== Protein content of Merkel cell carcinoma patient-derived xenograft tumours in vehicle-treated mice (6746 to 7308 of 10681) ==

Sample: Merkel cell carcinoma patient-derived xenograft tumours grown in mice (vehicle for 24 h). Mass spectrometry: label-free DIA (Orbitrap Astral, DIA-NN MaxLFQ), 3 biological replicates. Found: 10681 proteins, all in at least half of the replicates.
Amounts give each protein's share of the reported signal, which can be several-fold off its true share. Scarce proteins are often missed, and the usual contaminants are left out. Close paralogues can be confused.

IFT22: 9.8 ppm; ARMH3: 9.8 ppm; YY2: 9.8 ppm; NOL4L: 9.8 ppm; FMN1: 9.8 ppm; ARFRP1: 9.8 ppm; PWWP2A: 9.8 ppm; CCDC80: 9.7 ppm; MYH4: 9.7 ppm.
MEAK7: 9.7 ppm; PTAR1: 9.7 ppm; GNG12: 9.7 ppm; EMC10: 9.7 ppm; ZDHHC17: 9.7 ppm; LAMTOR5: 9.7 ppm; ZNF570: 9.7 ppm; USP53: 9.7 ppm; BEST3: 9.7 ppm.
ACBD7: 9.7 ppm; HERC3: 9.7 ppm; SH3GL2: 9.7 ppm; POLR3D: 9.7 ppm; PSMC3IP: 9.7 ppm; PRX: 9.7 ppm, found in 2 of 3; C2CD3: 9.7 ppm; KCND2: 9.7 ppm; REV3L: 9.7 ppm.
TSPAN14: 9.7 ppm; COX16: 9.7 ppm; SPC24: 9.6 ppm; CLSPN: 9.6 ppm; C2CD4C: 9.6 ppm; MIOS: 9.6 ppm; UBASH3B: 9.6 ppm; UBOX5: 9.6 ppm; SARG: 9.6 ppm.
C15orf39: 9.6 ppm; NDE1: 9.6 ppm; THAP4: 9.6 ppm; DGKH: 9.6 ppm; TCF19: 9.6 ppm; EDEM3: 9.6 ppm; PHKA1: 9.6 ppm; RNF168: 9.6 ppm; TSPYL1: 9.6 ppm.
ZBTB18: 9.6 ppm; ENDOG: 9.6 ppm; ELFN1: 9.6 ppm; CNNM4: 9.6 ppm; GOLT1B: 9.6 ppm; RNF4: 9.6 ppm; GPRASP2: 9.6 ppm; PBX2: 9.6 ppm; FHOD3: 9.6 ppm.
DUSP15: 9.6 ppm; FZD3: 9.6 ppm; PLXDC2: 9.6 ppm; SERPINB7: 9.6 ppm; NARF: 9.6 ppm; UNC93B1: 9.6 ppm; CASKIN1: 9.6 ppm; TPRG1L: 9.6 ppm; SIK3: 9.6 ppm.
PPCDC: 9.6 ppm; USP25: 9.6 ppm; ZSCAN30: 9.5 ppm; IQCJ-SCHIP1/SCHIP1: 9.5 ppm; DENND2B: 9.5 ppm; PGS1: 9.5 ppm; TMEM223: 9.5 ppm; TNFAIP8L1: 9.5 ppm; FKBP7: 9.5 ppm.
KATNIP: 9.5 ppm; TLE2: 9.5 ppm; OSBP2: 9.5 ppm; ZNRF2: 9.5 ppm; LOXL2: 9.5 ppm; WASH3P/WASH2P: 9.5 ppm; AP4E1: 9.5 ppm; ICMT: 9.5 ppm; SEMA3G: 9.5 ppm.
LIMCH1: 9.5 ppm; HOXC9: 9.5 ppm; PRMT9: 9.5 ppm; CENPN: 9.5 ppm; DENND3: 9.5 ppm; DPCD: 9.5 ppm; BRIP1: 9.4 ppm; SLC30A1: 9.4 ppm; R3HCC1: 9.4 ppm.
CYBB: 9.4 ppm; PANK1: 9.4 ppm; CNOT6: 9.4 ppm; CCNE1: 9.4 ppm; NKTR: 9.4 ppm; MIEF1: 9.4 ppm; DVL1: 9.4 ppm; PIKFYVE: 9.4 ppm; LOX: 9.4 ppm.
OTUD5: 9.4 ppm; PHACTR2: 9.4 ppm; PDZRN3: 9.4 ppm; STK25: 9.4 ppm; APBB2: 9.4 ppm; MTURN: 9.4 ppm; TRAF7: 9.4 ppm; PABIR2: 9.4 ppm; ACTR3B: 9.4 ppm.
SREK1IP1: 9.4 ppm; AFG2B: 9.4 ppm; SENP2: 9.4 ppm; ABHD14A: 9.4 ppm; ZC3H6: 9.4 ppm; XIAP: 9.4 ppm; CIP2A: 9.4 ppm; USP12: 9.4 ppm; SP4: 9.4 ppm.
ZNF704: 9.3 ppm; KMT2E: 9.3 ppm; RAB11FIP1: 9.3 ppm; KBTBD8: 9.3 ppm; ZNF776: 9.3 ppm; RC3H2: 9.3 ppm; MANEA: 9.3 ppm; DAB2IP: 9.3 ppm; ZFAND3: 9.3 ppm.
ZNF580: 9.3 ppm; NAF1: 9.3 ppm; HOXA5: 9.3 ppm; MEA1: 9.3 ppm; SIPA1: 9.3 ppm; SCNN1A: 9.3 ppm; LMO7: 9.3 ppm; C1QTNF5: 9.3 ppm; ADGRG1: 9.3 ppm.
CRYBA2: 9.3 ppm; CYLD: 9.2 ppm; VPS13D: 9.2 ppm; ALG13: 9.2 ppm; DNAJB14: 9.2 ppm; MIB2: 9.2 ppm; SESTD1: 9.2 ppm; PEX5L: 9.2 ppm; MARK1: 9.2 ppm.
PAPSS2: 9.2 ppm; TRIM11: 9.2 ppm; VPS37C: 9.2 ppm; ZRSR2P1: 9.2 ppm; HLA-E: 9.2 ppm; UBE2E3: 9.2 ppm; GNG8: 9.2 ppm; RP9: 9.2 ppm; MEX3B: 9.2 ppm.
ZKSCAN4: 9.2 ppm; ERAP2: 9.2 ppm; DHDH: 9.2 ppm; RIPOR2: 9.2 ppm; PEX6: 9.2 ppm; WNT7A: 9.2 ppm; ACADS: 9.2 ppm; MCU: 9.2 ppm; TAF3: 9.2 ppm.
RASA3: 9.1 ppm; DNAL1: 9.1 ppm; FNDC3B: 9.1 ppm; GTF3C6: 9.1 ppm; PLA2G4A: 9.1 ppm; CBLN3: 9.1 ppm; ZNF778: 9.1 ppm; ALKBH2: 9.1 ppm; EEPD1: 9.1 ppm.
FBXW2: 9.1 ppm; ATG12: 9.1 ppm; CSAD: 9.1 ppm; NAV1: 9.1 ppm; SEMA3F: 9.1 ppm; KCNA6: 9.1 ppm; SLC25A35: 9.1 ppm; PGM5: 9.1 ppm; KRIT1: 9.1 ppm.
ZNF205: 9.1 ppm; GPR156: 9.1 ppm; CTIF: 9.1 ppm; TWSG1: 9.1 ppm; TRIM32: 9 ppm; ZNF280D: 9 ppm; ITGB4: 9 ppm; MAPK4: 9 ppm; GNPAT: 9 ppm.
LYN: 9 ppm; TXNDC11: 9 ppm; BICD2: 9 ppm; ZNF14: 9 ppm; MCRS1: 9 ppm; ZNF878: 9 ppm; SYNGR3: 9 ppm; LATS1: 9 ppm; ZNF407: 9 ppm.
HACL1: 9 ppm; JRK: 9 ppm; LRCH1: 9 ppm; BSPRY: 9 ppm; ARFGEF3: 9 ppm; PYGO2: 9 ppm; H1-4: 9 ppm; BMP2K: 9 ppm; OSBPL6: 9 ppm.
CLK1: 9 ppm; DDHD2: 8.9 ppm; CDK10: 8.9 ppm; TRIP6: 8.9 ppm; OXR1: 8.9 ppm; RNF121: 8.9 ppm; SQSTM1: 8.9 ppm; RGS12: 8.9 ppm; SLC16A10: 8.9 ppm.
MOSPD2: 8.9 ppm; IFT81: 8.9 ppm; FGD1: 8.9 ppm; HTD2: 8.9 ppm; HYCC2: 8.9 ppm; MSRB2: 8.9 ppm; AURKB: 8.9 ppm; RBL2: 8.9 ppm; RAB39B: 8.9 ppm.
PKP1: 8.9 ppm; ZNFX1: 8.9 ppm; PNPLA6: 8.9 ppm; ATRN: 8.8 ppm; PPP2CB: 8.8 ppm; ZNF526: 8.8 ppm; STIL: 8.8 ppm; MAP4K2: 8.8 ppm; MARS2: 8.8 ppm.
FRAS1: 8.8 ppm; FOLR2: 8.8 ppm; RAD54B: 8.8 ppm; TMEM38A: 8.8 ppm; TMBIM1: 8.8 ppm; TOMM5: 8.8 ppm; GLI2: 8.8 ppm; BLOC1S1: 8.8 ppm; FAM210B: 8.8 ppm.
MRM2: 8.8 ppm; AFF1: 8.8 ppm; ITPKB: 8.8 ppm; FRA10AC1: 8.8 ppm; HSPA12B: 8.8 ppm; CDC123: 8.8 ppm; NOTUM: 8.8 ppm; PAIP2B: 8.8 ppm; SCGB2A1: 8.8 ppm.
SLC38A3: 8.8 ppm; RGP1: 8.8 ppm; GSDMD: 8.8 ppm; BRMS1: 8.8 ppm; LACC1: 8.8 ppm; TCEAL1: 8.8 ppm; SVIL: 8.8 ppm; ADIRF: 8.7 ppm; GTPBP8: 8.7 ppm.
MBTPS1: 8.7 ppm; ZBED4: 8.7 ppm; XRCC3: 8.7 ppm; SNRNP25: 8.7 ppm; BCL9L: 8.7 ppm; REC8: 8.7 ppm; MELK: 8.7 ppm; FAM50B: 8.7 ppm; MFSD5: 8.7 ppm.
ZNF219: 8.7 ppm; COL4A2: 8.7 ppm; STARD3NL: 8.7 ppm; FZD1: 8.7 ppm; ARHGAP10: 8.7 ppm; MANBA: 8.7 ppm; DOCK2: 8.7 ppm; MAP4K1: 8.7 ppm; PAOX: 8.7 ppm.
ZFYVE1: 8.7 ppm; BLOC1S4: 8.7 ppm; RETREG3: 8.7 ppm; NRXN1: 8.7 ppm; CBR3: 8.7 ppm; ZNF250: 8.7 ppm; RAD51C: 8.7 ppm; WDFY3: 8.7 ppm; CD93: 8.7 ppm.
PIK3CB: 8.7 ppm; ZNF568: 8.6 ppm; RRAGD: 8.6 ppm; Mgu: 8.6 ppm; WDR35: 8.6 ppm; ERCC6: 8.6 ppm; ULK1: 8.6 ppm; MPP2: 8.6 ppm; TMEM192: 8.6 ppm.
MAMDC2: 8.6 ppm; TMEM74: 8.6 ppm; MAN2B2: 8.6 ppm; GET1: 8.6 ppm; HAUS2: 8.6 ppm; RNF216: 8.6 ppm; PPM1D: 8.6 ppm; NUDT6: 8.6 ppm; GRM4: 8.6 ppm.
PLPP6: 8.6 ppm; GPN2: 8.6 ppm; MTM1: 8.6 ppm; WWP1: 8.6 ppm; KATNA1: 8.6 ppm; EPB41L4A: 8.6 ppm; TDRD12: 8.6 ppm; CENPO: 8.6 ppm; MTRR: 8.6 ppm.
GMIP: 8.6 ppm; HSPB8: 8.6 ppm; ZNF566: 8.6 ppm; E2F3: 8.6 ppm; KNL1: 8.6 ppm; DDX25: 8.6 ppm; LRSAM1: 8.6 ppm; SFXN5: 8.6 ppm; TAF1B: 8.6 ppm.
KLHL42: 8.6 ppm; FAM200C: 8.6 ppm; GSKIP: 8.5 ppm; CLCN5: 8.5 ppm; GNPTAB: 8.5 ppm; UEVLD: 8.5 ppm; PACC1: 8.5 ppm; PPP1R37: 8.5 ppm; ABL2: 8.5 ppm.
ANK3: 8.5 ppm; AKTIP: 8.5 ppm; PARP10: 8.5 ppm; OTUD7B: 8.5 ppm; EEF1AKMT1: 8.5 ppm; B4GALT4: 8.5 ppm; ZDHHC21: 8.5 ppm; FAM193A: 8.5 ppm; TRIM44: 8.5 ppm.
C1GALT1: 8.5 ppm; L3MBTL3: 8.5 ppm; PLIN2: 8.5 ppm; MTERF4: 8.5 ppm; PIGX: 8.5 ppm; SIGIRR: 8.5 ppm; CWF19L2: 8.5 ppm; PXMP4: 8.5 ppm; ADAMTS2: 8.5 ppm.
RP1: 8.5 ppm; MAP3K21: 8.5 ppm; NF2: 8.5 ppm; KSR2: 8.5 ppm; NHSL2: 8.5 ppm; TNFAIP8: 8.5 ppm; DLGAP5: 8.5 ppm; SSBP2: 8.5 ppm; SMCR8: 8.5 ppm.
RPL37: 8.5 ppm; SHD: 8.5 ppm; PTCD1: 8.4 ppm; CPEB3: 8.4 ppm; LY6D: 8.4 ppm; CDK14: 8.4 ppm; GASK1B: 8.4 ppm; SMPD2: 8.4 ppm; PEAK1: 8.4 ppm.
ZNHIT3: 8.4 ppm; CTTNBP2NL: 8.4 ppm; CRYAB: 8.4 ppm; TNFAIP8L3: 8.4 ppm; DGCR2: 8.4 ppm; RALB: 8.4 ppm; JAM3: 8.4 ppm; CPEB4: 8.4 ppm; NEXN: 8.4 ppm.
FAM193B: 8.4 ppm; SGSH: 8.4 ppm; ZC3H12C: 8.4 ppm; ATG2B: 8.4 ppm; SFMBT1: 8.4 ppm; NBEAL2: 8.4 ppm; DENND1A: 8.4 ppm; RASSF5: 8.4 ppm; PWWP2B: 8.4 ppm.
DRP2: 8.4 ppm; RTL5: 8.4 ppm; GDPD1: 8.3 ppm; DPP8: 8.3 ppm; PCSK2: 8.3 ppm; BLM: 8.3 ppm; FAM8A1: 8.3 ppm; ENTR1: 8.3 ppm; MAB21L4: 8.3 ppm.
MTMR14: 8.3 ppm; DIP2C: 8.3 ppm; ADAM22: 8.3 ppm; RBKS: 8.3 ppm; MIER3: 8.3 ppm; MAN1A1: 8.3 ppm; RPUSD3: 8.3 ppm; MID1IP1: 8.3 ppm; FER: 8.3 ppm.
TPCN1: 8.3 ppm; HDAC8: 8.3 ppm; ADAM17: 8.3 ppm; FAM234B: 8.3 ppm; POLR3H: 8.3 ppm; SEC61A2: 8.3 ppm; LRIF1: 8.3 ppm; RAB36: 8.3 ppm; PIP5K1C: 8.3 ppm.
NEIL2: 8.3 ppm; ZNF132: 8.3 ppm; LTBP3: 8.3 ppm; ZBTB40: 8.3 ppm; SGPP1: 8.3 ppm; GPAT4: 8.3 ppm; ING1: 8.3 ppm; ZNF669: 8.3 ppm; B4GALT7: 8.3 ppm.
PBLD: 8.2 ppm; WRAP53: 8.2 ppm; BTD: 8.2 ppm; PCGF2: 8.2 ppm; SRGAP3: 8.2 ppm; SAPCD2: 8.2 ppm; FGFR1OP2: 8.2 ppm; PHLDB3: 8.2 ppm; DYNLT2B: 8.2 ppm.
CAMSAP2: 8.2 ppm; RNASEH1: 8.2 ppm; GRIK5: 8.2 ppm; RLIM: 8.2 ppm; GGPS1: 8.2 ppm; PTPRE: 8.2 ppm; DEPTOR: 8.2 ppm; EPDR1: 8.2 ppm; MGAT1: 8.2 ppm.
TMEM259: 8.2 ppm; MTMR7: 8.2 ppm; FRMD8: 8.2 ppm; PDCD2: 8.2 ppm; ZNF496: 8.2 ppm; SCD5: 8.2 ppm; NR2F6: 8.2 ppm; COP1: 8.2 ppm; CACUL1: 8.2 ppm.
SLC35G2: 8.1 ppm; LY75: 8.1 ppm; COX19: 8.1 ppm; PAGR1: 8.1 ppm; SNX8: 8.1 ppm; C1GALT1C1: 8.1 ppm; RNF167: 8.1 ppm; CLK2: 8.1 ppm; CCDC97: 8.1 ppm.
PGAP3: 8.1 ppm; COL22A1: 8.1 ppm; XPA: 8.1 ppm; ARMCX4: 8.1 ppm; ECM1: 8.1 ppm; TMEM45A: 8.1 ppm; SEMA7A: 8.1 ppm; ZNF718: 8.1 ppm; TRMT13: 8.1 ppm.
C3orf18: 8.1 ppm; ACOX3: 8.1 ppm; SPINDOC: 8.1 ppm; R3HDM1: 8.1 ppm; PARG: 8.1 ppm; LPCAT4: 8.1 ppm; GPANK1: 8.1 ppm; ALCAM: 8.1 ppm; ATXN7L2: 8.1 ppm.
TGFB3: 8.1 ppm; DHRSX: 8.1 ppm; LRCH2: 8.1 ppm; B4GALNT1: 8.1 ppm; UBTD2: 8.1 ppm; PPFIBP2: 8.1 ppm; RTL8A: 8.1 ppm; ADAT1: 8.1 ppm; ZNF613: 8.1 ppm.
CENPQ: 8 ppm; MICALL1: 8 ppm; ZBTB2: 8 ppm; TMEM222: 8 ppm; PLEKHO2: 8 ppm; ORMDL1: 8 ppm; ZNF578: 8 ppm; TRERF1: 8 ppm; MYOM1: 8 ppm.
GLIPR2: 8 ppm; STX10: 8 ppm; FGF12: 8 ppm; APBB1: 8 ppm; IL17RA: 8 ppm; TAX1BP3: 8 ppm; E2F6: 8 ppm; KLHL15: 8 ppm; ABHD5: 8 ppm.
AFAP1L2: 8 ppm; ZFC3H1: 8 ppm; NES: 8 ppm; MRPL57: 8 ppm; CDC26: 8 ppm; SGCD: 8 ppm; RCCD1: 7.9 ppm; PI4K2A: 7.9 ppm; TLE1: 7.9 ppm.
DNAJB5: 7.9 ppm; FKRP: 7.9 ppm; ROR2: 7.9 ppm; NRXN3: 7.9 ppm; ANO8: 7.9 ppm; DNAH6: 7.9 ppm; GAB1: 7.9 ppm; DENND11: 7.9 ppm; ACP6: 7.9 ppm.
ZNF708: 7.9 ppm; GATC: 7.9 ppm; SLC43A2: 7.9 ppm; CAB39L: 7.9 ppm; ZNF606: 7.9 ppm; ZCCHC4: 7.9 ppm; SRR: 7.9 ppm; DLL3: 7.9 ppm; SMUG1: 7.9 ppm.
NOL12: 7.9 ppm; SMARCD3: 7.9 ppm; USP32: 7.9 ppm; TK2: 7.8 ppm; KLHL12: 7.8 ppm; SIAH1: 7.8 ppm; HIF1AN: 7.8 ppm; DNAJB2: 7.8 ppm; PRDM6: 7.8 ppm.
BRWD1: 7.8 ppm; ARHGEF9: 7.8 ppm; KLHL11: 7.8 ppm; ITGA6: 7.8 ppm; PFKFB4: 7.8 ppm; MTMR3: 7.8 ppm; DENND2D: 7.8 ppm; BCHE: 7.8 ppm; SETD5: 7.8 ppm.
PBX3: 7.8 ppm; PEX10: 7.8 ppm; PHKG2: 7.8 ppm; MAST4: 7.8 ppm; ERO1B: 7.8 ppm; GOLGA8S: 7.8 ppm; ZNF154: 7.7 ppm; PARP3: 7.7 ppm; NEURL4: 7.7 ppm.
EEF1AKMT4: 7.7 ppm; ZNF646: 7.7 ppm; SNAPC1: 7.7 ppm; MFHAS1: 7.7 ppm; ARVCF: 7.7 ppm.